== tRNA pseudouridine synthase (Pusl1), Rattus norvegicus ==

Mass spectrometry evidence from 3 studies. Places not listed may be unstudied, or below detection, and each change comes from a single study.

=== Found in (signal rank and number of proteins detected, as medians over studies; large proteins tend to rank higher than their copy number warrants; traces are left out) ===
INS-1E cells [no. 570 of 10000 (1 study)]
R28 cells [no. 1900 of 4200 (1 study)]
NR8383 cells [no. 3300 of 6000 (1 study)]

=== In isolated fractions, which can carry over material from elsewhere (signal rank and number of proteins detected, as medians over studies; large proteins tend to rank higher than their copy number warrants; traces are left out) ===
INS-1E cells, nucleus [no. 450 of 9300 (1 study)]
INS-1E cells, membranes [no. 530 of 9300 (1 study)]

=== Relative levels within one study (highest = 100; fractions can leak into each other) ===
fractions of INS-1E cells: nucleus 100, whole 53, membranes 51

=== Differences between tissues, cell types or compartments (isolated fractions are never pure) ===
Rattus norvegicus INS-1E cells | nucleus vs total lysate | 1.8-fold higher (n=3)